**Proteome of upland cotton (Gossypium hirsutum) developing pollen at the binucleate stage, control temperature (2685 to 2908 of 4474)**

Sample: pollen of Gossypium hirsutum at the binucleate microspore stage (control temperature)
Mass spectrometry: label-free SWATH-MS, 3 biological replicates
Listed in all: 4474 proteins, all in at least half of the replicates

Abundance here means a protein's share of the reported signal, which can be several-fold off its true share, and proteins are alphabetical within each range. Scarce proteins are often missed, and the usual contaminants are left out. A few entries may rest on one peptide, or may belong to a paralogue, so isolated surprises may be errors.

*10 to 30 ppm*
14-3-3L (14-3-3-like protein) [F1BWX0]; A0A1U8HL77; A0A1U8HUF8; A0A1U8HWI4; A0A1U8I3I4; A0A1U8ISY3; A0A1U8IWW2; A0A1U8IYL7; A0A1U8J1C0; A0A1U8JKL0.
A0A1U8JMG7; A0A1U8JT42; A0A1U8JYE6; A0A1U8K8P7; A0A1U8KBU2; A0A1U8L0A2; A0A1U8LAG4; A0A1U8LBT3; A0A1U8LQ20; A0A1U8M0H2.
A0A1U8M0S1; A0A1U8MBY3; A0A1U8MHT2; A0A1U8MPM8; A0A1U8N331; A0A1U8NIU9; A0A1U8NPJ2; A0A1U8NTK1; A0A1U8NUS7; A0A1U8P115.
A0A1U8P6Q7; A0A1U8P7W8; A0A1U8PTY1; ADF4 (Actin depolymerizing factor 4) [A1XJ47]; CBL3 (Calcineurin B-like protein) [Q5D6A6]; EF1A2 (Elongation factor 1-alpha) [Q3LUM5]; GST (glutathione transferase) [B4XRA3]; LMWHSP7 (17.3 kDa class I heat shock protein-like) [K9K3D5]; LOC107886419 (Pathogenesis-related thaumatin-like protein 3.5) [A0A1U8HIF8]; LOC107886792 (Nicotianamine aminotransferase 1) [A0A1U8HJW8].
LOC107888160 (Outer envelope pore protein 24B, chloroplastic isoform X2) [A0A1U8HP13]; LOC107888996 (Protein GID8 homolog isoform X1) [A0A1U8HS06]; LOC107889577 (Secoisolariciresinol dehydrogenase) [A0A1U8HU67]; LOC107890543 (fructokinase) [A0A1U8I467]; LOC107891125 (DnaJ protein P58IPK homolog) [A0A1U8HZ60]; LOC107891631 (Acetylornithine aminotransferase, mitochondrial) [A0A1U8I882]; LOC107891891 (Probable peroxygenase 3 isoform X1) [A0A1U8I244]; LOC107891943 (Enhancer of mRNA-decapping protein 4) [A0A1U8I299]; LOC107892194 (Glucose-6-phosphate 1-dehydrogenase) [A0A1U8I8X7]; LOC107892221 (Glycerol-3-phosphate dehydrogenase [NAD(+)]) [A0A1U8IAC5].
LOC107893281 (Acyl-CoA-binding domain-containing protein 4) [A0A1U8I673]; LOC107893400 (ATP-dependent zinc metalloprotease FTSH 4, mitochondrial) [A0A1U8I6Q6]; LOC107893479 (Coatomer subunit beta) [A0A1U8I6W2]; LOC107893482 (Replication protein A 32 kDa subunit A isoform X2) [A0A1U8IDU9]; LOC107894277 (PI-PLC X domain-containing protein At5g67130) [A0A1U8IF93]; LOC107894723 (Germin-like protein) [A0A1U8IHT8]; LOC107895045 (Large ribosomal subunit protein uL6c) [A0A1U8IIM4]; LOC107895146 (Uncharacterized protein isoform X1) [A0A1U8ICR6]; LOC107895202 (Histone H2A) [A0A1U8IHV6]; LOC107896736 (Alpha-soluble NSF attachment protein) [A0A1U8IHC3].
LOC107897671 (Proteasome subunit alpha type) [A0A1U8IQH9]; LOC107897689 (Pyruvate kinase) [A0A1U8IKT3]; LOC107898285 (Auxilin-related protein 2) [A0A1U8ITP6]; LOC107898802 (S-adenosylmethionine synthase) [A0A1U8ITU5]; LOC107899689 (Tetratricopeptide repeat protein 1) [A0A1U8ISA2]; LOC107899701 (Rubisco LSMT substrate-binding domain-containing protein) [A0A1U8ISA7]; LOC107899755 (Annexin) [A0A1U8IYL9]; LOC107900587 (Aminomethyltransferase) [A0A1U8IUH7]; LOC107900853 (Transducin beta-like protein 2) [A0A1U8IVD4]; LOC107900905 (Uncharacterized protein isoform X1) [A0A1U8IVQ9].
LOC107900963 (Nucleolin 1) [A0A1U8J1Z8]; LOC107901137 (60S ribosomal protein L28-2-like) [A0A1U8IWK6]; LOC107901460 (14-3-3 protein 7) [A0A1U8IXZ5]; LOC107903322 (non-specific serine/threonine protein kinase) [A0A1U8J3D3]; LOC107904279 (Glycerol-3-phosphate dehydrogenase) [A0A1U8J6V9]; LOC107904382 (Protein farnesyltransferase/geranylgeranyltransferase type-1 subunit alpha) [A0A1U8J7C3]; LOC107904422 (Translation initiation factor eIF2B subunit beta) [A0A1U8JDG5]; LOC107905861 (GBF-interacting protein 1 N-terminal domain-containing protein) [A0A1U8JCT7]; LOC107906348 (mitogen-activated protein kinase kinase) [J7EN95]; LOC107906513 (Pyridoxal 5'-phosphate synthase-like subunit PDX1.2) [A0A1U8JFC5].
LOC107906638 (Large ribosomal subunit protein bL9c) [A0A1U8JKH8]; LOC107906713 (Glycosyltransferase) [A0A1U8JKS8]; LOC107907527 (3-methyl-2-oxobutanoate dehydrogenase (2-methylpropanoyl-transferring)) [A0A1U8JP04]; LOC107908136 (Pectinesterase) [A0A1U8JKR3]; LOC107908892 (CBS domain-containing protein CBSX2, chloroplastic) [A0A1U8JTR8]; LOC107909395 (Protein AE7-like 1) [A0A1U8JQ32]; LOC107910072 (Phosphoribosylglycinamide formyltransferase, chloroplastic) [A0A1U8JSQ9]; LOC107910492 (tRNA (guanine(26)-N(2))-dimethyltransferase) [A0A1U8JUB4]; LOC107910614 (Chaperone protein DnaJ isoform X1) [A0A1U8JUU1]; LOC107910718 (BZIP transcription factor 29) [A0A1U8JZK7].
LOC107911579 (Cysteine synthase) [A0A1U8JXA7]; LOC107911892 (Cytochrome P450 family protein) [A0A1U8K304]; LOC107911917 (Brefeldin A-inhibited guanine nucleotide-exchange protein 2) [A0A1U8K345]; LOC107911999 (Synechocystis YCF37-like) [A0A1U8K3E7]; LOC107912210 (Acyl-coenzyme A oxidase) [A0A1U8K474]; LOC107912346 (Zinc finger BED domain-containing protein DAYSLEEPER isoform X2) [A0A1U8K5T7]; LOC107913198 (Zerumbone synthase) [A0A1U8K3W1]; LOC107913542 (Cysteine protease RD19A) [A0A1U8K9K8]; LOC107913585 (Photosystem I reaction center subunit N, chloroplastic) [A0A1U8K5F6]; LOC107913678 (Uncharacterized protein isoform X2) [A0A1U8KB20].
LOC107914157 (Methyl-CpG-binding domain-containing protein 11 isoform X1) [A0A1U8KCR1]; LOC107914945 (Haloacid dehalogenase-like hydrolase domain-containing protein At2g33255 isoform X2) [A0A1U8KFM5]; LOC107915027 (Mitochondrial import inner membrane translocase subunit Tim21) [A0A1U8KFX3]; LOC107915465 (60S ribosomal protein L13) [A0A1U8KC92]; LOC107915761 (Outer envelope protein 61-like) [A0A1U8KI99]; LOC107916059 (Serine/threonine-protein kinase BLUS1) [A0A1U8KDY7]; LOC107916295 (5-formyltetrahydrofolate cyclo-ligase) [A0A1U8KEY2]; LOC107916403 (threonine synthase) [A0A1U8KJN9]; LOC107917168 (Glycine-rich protein 23-like) [A0A1U8KMU2]; LOC107918132 (Endoplasmin homolog) [A0A1U8KL32].
LOC107918431 (Receptor-like kinase LIP2) [A0A1U8KR52]; LOC107918454 (Chalcone-flavonone isomerase family protein) [A0A1U8KM56]; LOC107919752 (Leucine-rich repeat-containing protein DDB_G0290503) [A0A1U8KV45]; LOC107919827 (Clathrin heavy chain) [A0A1U8KUM0]; LOC107920680 (Protein FMP32, mitochondrial) [A0A1U8KY61]; LOC107920690 ((+)-delta-cadinene synthase) [A0A1U8KU68]; LOC107920816 (Inorganic pyrophosphatase TTM2) [A0A1U8J381]; LOC107921814 (LOW QUALITY PROTEIN: acetyl-CoA carboxylase 1) [A0A1U8KXI5]; LOC107921938 (Late embryogenesis abundant protein D-113-like) [A0A1U8KXS3]; LOC107921975 (non-reducing end alpha-L-arabinofuranosidase) [A0A1U8KXV5].
LOC107922116 (Coiled-coil domain-containing protein 124) [A0A1U8KYE5]; LOC107922298 (Syntaxin-51) [A0A1U8KZ96]; LOC107922475 (alcohol dehydrogenase) [A0A1U8L4L1]; LOC107923920 (Uncharacterized protein isoform X2) [A0A1U8L8X4]; LOC107923925 (Pentatricopeptide repeat-containing protein At3g49240, mitochondrial) [A0A1U8L4R5]; LOC107924065 (DUF538 domain-containing protein) [A0A1U8L5D7]; LOC107924137 (SMP-30/Gluconolactonase/LRE-like region domain-containing protein) [A0A1U8L5Q6]; LOC107924447 (AT-hook motif nuclear-localized protein) [A0A1U8LAJ2]; LOC107925146 (Guanylate-binding protein 3) [A0A1U8L9D9]; LOC107925160 (Polyadenylate-binding protein RBP45 isoform X1) [A0A1U8LCZ3].
LOC107925242 (Aspartic proteinase A1 isoform X2) [A0A1U8L9T6]; LOC107925904 (Phosphopantothenate--cysteine ligase 2) [A0A1U8LC00]; LOC107925923 (hydroxymethylglutaryl-CoA lyase) [A0A1U8LFL0]; LOC107926228 (V-type proton ATPase subunit S1/VOA1 transmembrane domain-containing protein) [A0A1U8LD23]; LOC107926331 (Activator of Hsp90 ATPase AHSA1-like N-terminal domain-containing protein) [A0A1U8LHK4]; LOC107926357 (Ribulose-phosphate 3-epimerase) [A0A1U8LDM1]; LOC107927512 (hydroxyacylglutathione hydrolase) [A0A1U8LKV7]; LOC107927521 (Peptidyl-prolyl cis-trans isomerase) [A0A1U8LHI3]; LOC107927630 (Glutathione S-transferase) [A0A1U8LI77]; LOC107927806 (Endo-1,31,4-beta-D-glucanase) [A0A1U8LLT4].
LOC107928402 (26S proteasome non-ATPase regulatory subunit 8 homolog A) [A0A1U8LKR5]; LOC107928675 (14 kDa zinc-binding protein) [A0A1U8LLD6]; LOC107928968 (Armadillo repeat-containing protein 6) [A0A1U8LQQ8]; LOC107929602 (Alpha-1,3-mannosyl-glycoprotein 2-beta-N-acetylglucosaminyltransferase) [A0A1U8LTN1]; LOC107930297 (Protein LHCP TRANSLOCATION DEFECT) [A0A1U8LVZ8]; LOC107930439 (EH domain-containing protein 2 isoform X2) [A0A1U8LWG9]; LOC107931126 (Peroxisome biogenesis protein 5 isoform X4) [A0A1U8LV47]; LOC107931297 (Amine oxidase) [A0A1U8LVN0]; LOC107931696 (Thylakoid lumenal protein TL20.3, chloroplastic) [A0A1U8M0Q2]; LOC107931906 (SEC1 family transport protein SLY1) [A0A1U8LXV2].
LOC107932088 (2-oxoglutarate-Fe(II) type oxidoreductase hxnY isoform X1) [A0A1U8M1V0]; LOC107932285 (WD repeat-containing protein VIP3) [A0A1U8M264]; LOC107932490 (Histone H2A) [A0A1U8LZK6]; LOC107933550 (Uncharacterized protein) [A0A1U8M3A2]; LOC107934311 (AT-hook motif nuclear-localized protein) [A0A1U8M5U7]; LOC107935849 (Aspartokinase) [A0A1U8MEF8]; LOC107936179 (ATP synthase subunit delta, chloroplastic) [A0A1U8MBY8]; LOC107936204 (Pleckstrin homology domain-containing protein 1-like) [A0A1U8MFS0]; LOC107936846 (Cullin-1) [A0A1U8MHM1]; LOC107937575 (Methyltransferase) [A0A1U8MGM5].
LOC107937910 (Selenoprotein H) [A0A1U8MHX4]; LOC107938025 (Calnexin homolog) [A0A1U8MI79]; LOC107938613 (PH and SEC7 domain-containing protein isoform X2) [A0A1U8MP86]; LOC107939201 (Sodium/calcium exchanger NCL) [A0A1U8MMB8]; LOC107939476 (Nudix hydrolase 20, chloroplastic isoform X2) [A0A1U8MRY9]; LOC107940645 (inorganic diphosphatase) [A0A1U8MRX3]; LOC107941083 (Glyoxylate/hydroxypyruvate/pyruvate reductase 2KGR) [A0A1U8MTD4]; LOC107941127 (DNA repair RAD52-like protein 2, chloroplastic) [A0A1U8MX26]; LOC107942491 (16 kDa phloem protein 1) [A0A1U8MXU5]; LOC107943057 (Polynucleotide 3'-phosphatase ZDP) [A0A1U8N357].
LOC107943502 (La-related protein 1C) [A0A1U8N109]; LOC107943985 (60S acidic ribosomal protein P2-1) [A0A1U8N2M9]; LOC107945465 (Uncharacterized protein isoform X1) [A0A1U8N7M6]; LOC107945588 (Ras-related protein RABH1b) [A0A1U8N7P2]; LOC107945871 (G-box-binding factor 3 isoform X2) [A0A1U8N961]; LOC107946332 (Sigma intracellular receptor 2) [A0A1U8NDN8]; LOC107946337 (Aconitate hydratase) [A0A1U8NE29]; LOC107946899 (Ribonuclease) [A0A1U8NCY1]; LOC107947254 (protein-serine/threonine phosphatase) [A0A1U8NE91]; LOC107947354 (BAG family molecular chaperone regulator 7) [A0A1U8NI12].
LOC107948185 (Rhodanese-like domain-containing protein 4, chloroplastic) [A0A1U8NGG9]; LOC107948329 (phosphoribosylformylglycinamidine synthase) [A0A1U8M6Z5]; LOC107948972 (Probable uridine nucleosidase 2 isoform X1) [A0A1U8NM79]; LOC107948994 (Protein THYLAKOID FORMATION1, chloroplastic) [A0A1U8NJZ8]; LOC107949032 (Ferredoxin) [A0A1U8NMR3]; LOC107949044 (mRNA-decapping enzyme-like protein isoform X2) [A0A1U8NJF2]; LOC107949682 (peptide-methionine (S)-S-oxide reductase) [A0A1U8NLM1]; LOC107950119 (60S ribosomal protein L9) [A0A1U8NQN0]; LOC107950433 (Pro-apoptotic serine protease NMA111) [A0A1U8NPK0]; LOC107950546 (THO complex subunit 7A) [A0A1U8NS67].
LOC107951622 (Exocyst complex component SEC5) [A0A1U8NTN9]; LOC107951881 (GPCR-type G protein 1) [A0A1U8NX34]; LOC107951883 (Uncharacterized protein) [A0A1U8NU97]; LOC107951934 (Mitochondrial ATP synthase subunit G protein) [A0A1U8NXA4]; LOC107952821 (Kanadaptin isoform X3) [A0A1U8NZJ8]; LOC107953591 (Succinate dehydrogenase assembly factor 2, mitochondrial) [A0A1U8NZP0]; LOC107953680 (Translation initiation factor IF-3) [A0A1U8P0A3]; LOC107954318 (Rhodanese-like/PpiC domain-containing protein 12, chloroplastic isoform X3) [A0A1U8P532]; LOC107954732 (Ras-related protein RABB1c-like) [A0A1U8P3T0]; LOC107955164 (60S acidic ribosomal protein P0) [A0A1U8P582].
LOC107955387 (Cytochrome b561 and DOMON domain-containing protein) [A0A1U8P6B1]; LOC107955391 (Chloroplast envelope quinone oxidoreductase homolog) [A0A1U8P8N8]; LOC107955733 (Fimbrin-5 isoform X1) [A0A1U8P9U7]; LOC107957078 (Glutamine synthetase) [A0A1U8PCJ0]; LOC107957271 (LOW QUALITY PROTEIN: probable xyloglucan endotransglucosylase/hydrolase protein 21) [A0A1U8PD95]; LOC107957472 (adenylate kinase) [A0A1U8PBA7]; LOC107957621 (Large proline-rich protein BAG6 isoform X1) [A0A1U8PBZ1]; LOC107957991 (ADP-ribosylation factor GTPase-activating protein AGD7) [A0A1U8PFR4]; LOC107958294 (Large ribosomal subunit protein uL4m) [A0A1U8PH21]; LOC107958454 (Factor of DNA methylation 1) [A0A1U8PHP5].
LOC107958779 (Stress-response A/B barrel domain-containing protein UP3 isoform X3) [A0A1U8PIL4]; LOC107958943 (Nucleoid-associated protein At2g24020, chloroplastic) [A0A1U8PJ74]; LOC107959043 (UBP1-associated protein 2B-like) [A0A1U8PH37]; LOC107959340 (40S ribosomal protein S26) [A0A1U8PKY8]; LOC107959632 (DEAD-box ATP-dependent RNA helicase 53, mitochondrial) [A0A1U8PLY1]; LOC107959805 (procollagen-proline 4-dioxygenase) [A0A1U8PJT5]; LOC107960094 (anthranilate synthase) [A0A1U8PKS9]; LOC107960257 (Uncharacterized protein ycf23) [A0A1U8PLJ2]; LOC107960480 (Glycine-rich cell wall structural protein) [A0A1U8PMB2]; LOC107962619 (DUF3119 family protein) [A0A1U8PW07].
LOC107963773 (Tubulin beta chain) [B1PBW5]; MPK18 (Mitogen-activated protein kinase) [A0A0A7R547]; PME31 (Pectinesterase) [A0A2P1FZM2]; UGPase (UTP--glucose-1-phosphate uridylyltransferase) [K9JFD1].